# Mus musculus Sucla2 (Succinate--CoA ligase [ADP-forming] subunit beta, mitochondrial) (entries 1 to 271 of 543)

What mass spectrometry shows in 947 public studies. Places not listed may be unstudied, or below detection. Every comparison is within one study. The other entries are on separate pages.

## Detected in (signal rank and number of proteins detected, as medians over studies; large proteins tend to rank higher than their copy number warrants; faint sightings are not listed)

- sperm | rank 13 of 4200 (3 studies, 11 to 59)
- brown adipose tissue | rank 34 of 3800 (12 studies, middle half 17 to 39)
- muscle-tendon junction | rank 38 of 3400 (1 study)
- adipose tissue | rank 54 of 6500 (1 study)
- kidney tubules | rank 54 of 6100 (2 studies, 43 to 65)
- diaphragm | rank 65 of 6100 (1 study)
- left atrium | rank 66 of 5300 (2 studies, 64 to 67)
- right ventricle | rank 69 of 4800 (4 studies, 59 to 110)
- left ventricle | rank 73 of 4600 (7 studies, 27 to 120)
- right atrium | rank 80 of 5500 (2 studies, 62 to 98)
- round spermatids | rank 89 of 6100 (2 studies, 87 to 91)
- heart left ventricle | rank 66 of 2500 (8 studies, middle half 47 to 83)
- gastric epithelial cells | rank 91 of 4400 (1 study)
- heart infarct border zone | rank 75 of 2900 (1 study)
- ventral tegmental area | rank 81 of 3200 (1 study)
- testis | rank 100 of 4800 (10 studies, middle half 69 to 150)
- extensor digitorum longus muscle | rank 87 of 3400 (2 studies, 42 to 130)
- heart | rank 90 of 3300 (40 studies, middle half 60 to 110)
- cardiomyocytes | rank 65 of 1600 (4 studies, 15 to 80)
- muscle | rank 100 of 3500 (3 studies, 77 to 100)
- rectus femoris muscle | rank 88 of 2700 (1 study)
- midbrain | rank 120 of 5100 (1 study)
- type II pneumocytes | rank 70 of 1600 (1 study)
- thalamus | rank 130 of 5200 (2 studies, 110 to 150)
- prefrontal cortex | rank 140 of 5600 (4 studies, 79 to 170)
- forebrain | rank 140 of 4700 (2 studies, 120 to 160)
- skeletal muscle | rank 120 of 3000 (18 studies, middle half 70 to 160)
- KP-1 cells | rank 150 of 3600 (1 study)
- spinal cord | rank 150 of 3300 (6 studies, 75 to 380)
- striatum | rank 180 of 4700 (11 studies, middle half 130 to 210)
- kidney | rank 180 of 4800 (28 studies, middle half 140 to 250)
- colon epithelium (Mus musculus with Citrobacter rodentium) | rank 210 of 6300 (1 study)
- gastrocnemius muscle | rank 130 of 2300 (8 studies, middle half 120 to 150)
- flexor digitorum brevis muscle | rank 110 of 1700 (1 study)
- olfactory bulb | rank 160 of 3600 (3 studies, 91 to 190)
- quadriceps muscle | rank 150 of 3100 (3 studies, 85 to 180)
- brain | rank 180 of 4300 (47 studies, middle half 150 to 260)
- submandibular gland | rank 180 of 3900 (1 study)
- tibialis anterior muscle | rank 130 of 1900 (4 studies, 100 to 170)
- cerebral cortex | rank 200 of 4500 (15 studies, middle half 150 to 280)
- Purkinje cells | rank 150 of 2600 (1 study)
- hippocampus | rank 190 of 4100 (49 studies, middle half 140 to 260)
- soleus muscle | rank 160 of 2700 (9 studies, middle half 110 to 160)
- small intestine | rank 230 of 5200 (3 studies, 76 to 490)
- triceps brachii muscle | rank 140 of 2000 (1 study)
- nucleus accumbens | rank 140 of 1700 (4 studies, 100 to 220)
- circle of Willis | rank 220 of 4000 (1 study)
- thoracic aorta | rank 230 of 4400 (2 studies, 110 to 340)
- ventral mesencephalon | rank 130 of 1500 (1 study)
- hepatocytes | rank 210 of 3600 (6 studies, 84 to 1200)
- frontal cortex | rank 230 of 4200 (3 studies, 200 to 400)
- medial forebrain bundle | rank 140 of 1500 (1 study)
- cerebellum | rank 220 of 3600 (11 studies, middle half 160 to 250)
- subcutaneous adipose tissue | rank 290 of 6200 (2 studies, 280 to 310)
- caudate putamen | rank 140 of 1500 (1 study)
- hypothalamus | rank 240 of 3900 (9 studies, middle half 150 to 290)
- colon epithelial cells | rank 270 of 4700 (5 studies, 160 to 1500)
- corpus callosum | rank 280 of 5100 (2 studies, 230 to 340)
- glomerulus | rank 260 of 4200 (5 studies, 120 to 1200)
- cultured hippocampal neurons | rank 270 of 4400 (1 study)
- cortex | rank 240 of 3400 (4 studies, 160 to 290)
- mixed forebrain culture | rank 240 of 3300 (1 study)
- forebrain excitatory neurons | rank 280 of 4700 (1 study)
- KPK cells | rank 260 of 3700 (1 study)
- ear dermis | rank 190 of 2000 (1 study)
- stomach | rank 380 of 7700 (3 studies, 350 to 820)
- gonadal white adipocytes | rank 380 of 7600 (1 study)
- visceral adipose tissue | rank 340 of 6300 (2 studies, 320 to 360)
- liver | rank 300 of 4500 (97 studies, middle half 200 to 390)
- small intestine epithelium | rank 300 of 4200 (2 studies, 200 to 400)
- B16-F10 cells | rank 400 of 7400 (1 study)
- primary neurons | rank 330 of 5000 (2 studies, 240 to 420)
- glomeruli | rank 470 of 9700 (1 study)
- motor cortex | rank 220 of 2100 (1 study)
- hippocampal neurons | rank 420 of 7300 (2 studies, 390 to 440)
- intestinal epithelial cells | rank 420 of 7300 (1 study)
- back skin dermis | rank 220 of 1900 (1 study)
- orthotopic ovarian tumor | rank 150 of 930 (1 study)
- retina | rank 280 of 3000 (16 studies, middle half 200 to 440)
- hippocampal CA pyramidal cell layer | rank 310 of 3800 (1 study)
- pancreatic islets | rank 380 of 5500 (7 studies, 130 to 600)
- kidney glomerulus | rank 480 of 8800 (1 study)
- blood basophils | rank 310 of 3700 (1 study)
- B cells | rank 400 of 6000 (3 studies, 380 to 520)
- brain endothelial cells | rank 290 of 3100 (7 studies, 140 to 450)
- inhibitory forebrain neurons | rank 320 of 3800 (1 study)
- skeletal muscle fibers | rank 200 of 1500 (3 studies, 58 to 400)
- LLC cells | rank 390 of 5500 (1 study)
- cardiac outflow tract | rank 420 of 6200 (1 study)
- aortic root | rank 260 of 2400 (1 study)
- B16 cells | rank 410 of 5600 (1 study)
- tenocytes | rank 450 of 6200 (1 study)
- epididymal white adipose tissue | rank 400 of 4800 (5 studies, 140 to 870)
- neural retina | rank 450 of 6200 (2 studies, 200 to 710)
- aorta | rank 300 of 2800 (6 studies, 210 to 1200)
- mesangial cells | rank 340 of 3500 (1 study)
- gonadal adipose tissue | rank 470 of 6400 (1 study)
- proximal colon | rank 460 of 5900 (1 study)
- N9 microglia | rank 480 of 6300 (1 study)
- podocytes | rank 450 of 5500 (2 studies, 330 to 580)
- subcutaneous white adipose tissue | rank 480 of 6100 (3 studies, 390 to 570)
- ML-1 cells | rank 520 of 7000 (1 study)
- kidney (Mus musculus with Mouse kidney parvovirus) | rank 280 of 2100 (1 study)
- Y1 cells | rank 360 of 3400 (1 study)
- dorsal root ganglion | rank 550 of 7900 (3 studies, 80 to 560)
- reprogrammed hepatocytes | rank 390 of 3800 (1 study)
- induced regulatory T cells | rank 390 of 3800 (1 study)
- lung fibroblasts | rank 530 of 7100 (1 study)
- astrocytes | rank 530 of 6800 (2 studies, 330 to 730)
- cortical neurons | rank 450 of 4900 (9 studies, middle half 400 to 580)
- neuroblastoma tumor | rank 590 of 8200 (2 studies, 520 to 670)
- cortico-hippocampal neurons | rank 400 of 3800 (1 study)
- distal colon | rank 510 of 6000 (1 study)
- thymus | rank 580 of 7800 (3 studies, 390 to 720)
- lymph node fibroblastic reticular cells | rank 350 of 2800 (1 study)
- cortical astrocytes | rank 410 of 3900 (2 studies, 270 to 550)
- cortical neurons (Mus musculus with West Nile virus) | rank 460 of 4800 (1 study)
- Hoxb8-FL cells | rank 340 of 2600 (1 study)
- large intestine | rank 570 of 7300 (1 study)
- medial prefrontal cortex | rank 330 of 2400 (1 study)
- spleen B cells | rank 520 of 5900 (2 studies, 470 to 560)
- dentate gyrus granule cell layer | rank 420 of 3700 (1 study)
- jejunum | rank 460 of 4500 (4 studies, 220 to 2700)
- lymph node T cells | rank 580 of 7000 (1 study)
- glomerular endothelial cells | rank 440 of 4000 (1 study)
- kidney cortex | rank 290 of 1700 (2 studies, 210 to 380)
- suprachiasmatic nucleus | rank 280 of 1500 (1 study)
- C2C12 myotubes | rank 440 of 3700 (4 studies, 140 to 1400)
- brainstem | rank 420 of 3300 (1 study)
- fibroblasts | rank 580 of 6400 (2 studies, 380 to 780)
- spermatogonia | rank 570 of 5900 (2 studies, 410 to 720)
- NSC-34 cells | rank 590 of 6300 (1 study)
- ovary | rank 630 of 6900 (2 studies, 380 to 880)
- primary hepatocytes | rank 540 of 4900 (2 studies, 440 to 640)
- blastocyst | rank 500 of 4200 (5 studies, 430 to 790)
- spinal cord neural stem cells | rank 580 of 5400 (1 study)
- lung | rank 560 of 5000 (21 studies, middle half 460 to 790)
- sublingual gland | rank 490 of 3900 (1 study)
- dentate gyrus | rank 490 of 3800 (2 studies, 320 to 650)
- spermatocytes | rank 660 of 7000 (1 study)
- spinal cord stem cell cultures | rank 560 of 4900 (1 study)
- superior mesenteric artery | rank 400 of 2400 (1 study)
- embryo head | rank 700 of 7400 (1 study)
- peritoneal exudate cells | rank 570 of 4700 (1 study)
- microglia | rank 620 of 5600 (10 studies, middle half 500 to 1000)
- cone photoreceptors | rank 280 of 1100 (1 study)
- hepatoma cells | rank 780 of 8600 (1 study)
- skin fibroblasts | rank 620 of 5400 (1 study)
- naive CD8+ T cells | rank 580 of 4700 (2 studies, 540 to 630)
- heart endothelial cells | rank 250 of 820 (1 study)
- peripheral nerve | rank 470 of 2900 (1 study)
- colon | rank 510 of 3400 (11 studies, middle half 430 to 670)
- hematopoietic progenitor cells | rank 720 of 6600 (1 study)
- mini-oocytes | rank 700 of 6000 (1 study)
- cochlea | rank 320 of 1300 (1 study)
- colon enterocytes | rank 350 of 1500 (1 study)
- C2C12 cells | rank 710 of 6100 (2 studies, 640 to 780)
- late 2-cell embryo | rank 670 of 5200 (2 studies, 660 to 680)
- pelvis | rank 730 of 6100 (1 study)
- splenic red pulp macrophages | rank 750 of 6400 (1 study)
- skeletal muscle endothelial cells | rank 270 of 810 (1 study)
- IMG microglial cells | rank 850 of 7700 (2 studies, 770 to 930)
- spinal cord macrophages | rank 880 of 8400 (1 study)
- colon absorptive progenitor cells | rank 390 of 1600 (1 study)
- aortic arch | rank 400 of 1700 (3 studies, 200 to 400)
- MIN6 cells | rank 730 of 5600 (2 studies, 480 to 980)
- preosteoclasts | rank 730 of 5600 (1 study)
- pancreatic beta cells | rank 510 of 2700 (2 studies, 440 to 580)
- spleen | rank 820 of 7000 (10 studies, middle half 660 to 1000)
- marginal zone B cells | rank 690 of 4900 (1 study)
- back skin | rank 590 of 3600 (1 study)
- colon crypt stem cells | rank 390 of 1600 (1 study)
- cortical cultures | rank 640 of 4200 (1 study)
- peritoneal macrophages | rank 810 of 6800 (1 study)
- splenic marginal zone B cells | rank 690 of 4900 (1 study)
- CD4+ T cells | rank 770 of 6100 (9 studies, middle half 460 to 1300)
- late 1-cell embryo | rank 720 of 5200 (2 studies, 680 to 750)
- MEF cells | rank 710 of 5100 (1 study)
- bone marrow-derived dendritic cells (Mus musculus with Murine coronavirus) | rank 510 of 2600 (1 study)
- liver sinusoidal endothelial cells | rank 810 of 6500 (1 study)
- sciatic nerve | rank 810 of 6400 (5 studies, 520 to 910)
- cecum | rank 660 of 4200 (1 study)
- T cells | rank 720 of 5100 (4 studies, 430 to 1300)
- lung tumor | rank 720 of 5000 (2 studies, 380 to 1100)
- trachea | rank 370 of 1300 (1 study)
- activated B cells | rank 920 of 7800 (2 studies, 800 to 1000)
- cortical GFP-negative cells | rank 660 of 3900 (2 studies, 540 to 790)
- lineage-negative bone marrow cells | rank 680 of 4000 (1 study)
- hippocampal graft (Homo sapiens with Mus musculus) | rank 940 of 7600 (1 study)
- peritoneal mast cells | rank 740 of 4700 (1 study)
- forearm bone | rank 870 of 6400 (1 study)
- Neuro-2a cells | rank 920 of 6900 (3 studies, 730 to 1500)
- blood progenitor cells | rank 1000 of 8300 (1 study)
- intestine | rank 860 of 6000 (4 studies, 140 to 1300)
- intestinal organoids | rank 750 of 4600 (3 studies, 490 to 810)
- naive CD4+ T cells | rank 650 of 3500 (4 studies, 500 to 1100)
- natural killer cells | rank 750 of 4600 (2 studies, 420 to 1100)
- RAW264.7 cells | rank 780 of 4900 (5 studies, 340 to 900)
- pancreas | rank 780 of 4800 (4 studies, 560 to 960)
- macrophages | rank 830 of 5500 (2 studies, 600 to 1100)
- alveolar type 2 cells | rank 690 of 3700 (1 study)
- preCFU-E bone marrow progenitors | rank 760 of 4400 (1 study)
- activated splenocytes | rank 820 of 5000 (1 study)
- cortical thymic epithelial cells | rank 630 of 2900 (1 study)
- tendon | rank 640 of 3000 (2 studies, 87 to 1200)
- prostate | rank 650 of 3100 (2 studies, 470 to 830)
- cortical cultures (Mus musculus with Human alphaherpesvirus 1) | rank 750 of 4100 (1 study)
- embryonic cerebral cortex | rank 940 of 6200 (2 studies, 660 to 1200)
- neural stem cells | rank 730 of 3700 (4 studies, 180 to 980)
- hippocampal slice culture | rank 500 of 1800 (1 study)
- mIMCD-3 cells | rank 860 of 5100 (2 studies, 540 to 1200)
- MII oocytes | rank 740 of 3800 (4 studies, 430 to 1400)
- femur | rank 950 of 6200 (1 study)
- Th17 cells | rank 820 of 4600 (2 studies, 800 to 840)
- pluripotent stem cells | rank 1000 of 7000 (1 study)
- preMegE bone marrow progenitors | rank 790 of 4200 (1 study)
- MPC3 cells | rank 610 of 2500 (1 study)
- embryo | rank 900 of 5400 (2 studies, 820 to 980)
- embryonic fibroblasts | rank 850 of 4800 (26 studies, middle half 770 to 970)
- bone marrow | rank 830 of 4400 (4 studies, 440 to 1100)
- Ba/F3 cells | rank 870 of 4900 (3 studies, 840 to 1000)
- bone marrow-derived macrophages | rank 820 of 4300 (12 studies, middle half 720 to 890)
- Hoxb8-derived macrophages | rank 900 of 5100 (2 studies, 660 to 1100)
- iKras PDAC cells | rank 900 of 5100 (1 study)
- lung endothelial cells | rank 380 of 900 (1 study)
- spleen T cells | rank 740 of 3300 (1 study)
- hematopoietic stem cells | rank 910 of 5100 (2 studies, 900 to 930)
- calvaria | rank 870 of 4600 (1 study)
- T-cell blasts | rank 830 of 4100 (1 study)
- paw skin | rank 1100 of 6900 (2 studies, 1000 to 1100)
- lung neutrophils | rank 820 of 4000 (2 studies, 280 to 1400)
- germinal vesicle oocytes | rank 800 of 3800 (2 studies, 720 to 880)
- cultured microglia | rank 1100 of 7000 (1 study)
- primary myoblasts | rank 930 of 5000 (2 studies, 420 to 1400)
- muscle stem cells | rank 1000 of 5900 (2 studies, 310 to 1700)
- J774A.1 cells | rank 1000 of 5900 (1 study)
- leukemia stem cells | rank 1000 of 6100 (2 studies, 970 to 1100)
- γδT17 cells | rank 1000 of 6100 (1 study)
- anterior presomitic mesoderm | rank 1200 of 7500 (1 study)
- CD8+ T cells | rank 1100 of 6500 (15 studies, middle half 920 to 1200)
- calvarial osteoblasts | rank 960 of 4800 (1 study)
- posterior presomitic mesoderm | rank 1200 of 7400 (1 study)
- MutuDC cells | rank 1100 of 6400 (1 study)
- cerebral microvessels | rank 670 of 2300 (1 study)
- somites | rank 1200 of 7500 (1 study)
- kidney medullary cells | rank 900 of 4200 (1 study)
- lung adenocarcinoma cells | rank 1000 of 5500 (1 study)
- embryonic stem cells | rank 990 of 4900 (26 studies, middle half 860 to 1200)
- GT1-7 cells | rank 860 of 3700 (1 study)
- morula | rank 700 of 2400 (4 studies, 690 to 1400)
- bone marrow-derived dendritic cells | rank 770 of 2900 (2 studies, 460 to 1100)
- BMA3.1A7 cells | rank 1100 of 5500 (1 study)
- MH22a cells | rank 1100 of 6300 (1 study)
- colon secretory progenitor cells | rank 480 of 1100 (1 study)
- small mesenteric artery | rank 470 of 1100 (1 study)
- immortalized macrophages | rank 850 of 3400 (2 studies, 790 to 920)
- pulmonary artery smooth muscle cells | rank 690 of 2200 (1 study)
- bone marrow monocytes | rank 940 of 4100 (1 study)
- cytotoxic T cells | rank 1200 of 6600 (5 studies, 960 to 1300)
- AML cells | rank 1100 of 5600 (1 study)
- BV-2 cells | rank 1100 of 6000 (5 studies, 880 to 3400)
- pancreatic cancer cells | rank 1200 of 7100 (1 study)
- lacrimal gland | rank 570 of 1500 (1 study)
- Hoxb8 progenitor cells | rank 1000 of 4800 (1 study)
- 3T3-L1 adipocytes | rank 820 of 3000 (1 study)
- bone marrow pro/pre-B cells | rank 980 of 4200 (1 study)
- Pfa1 cells | rank 970 of 4100 (1 study)
- Hoxb8-derived neutrophils | rank 960 of 3900 (1 study)
- head | rank 1200 of 5800 (1 study)
- lens | rank 850 of 3100 (2 studies, 690 to 1000)
- blood myeloid cells | rank 1200 of 6000 (1 study)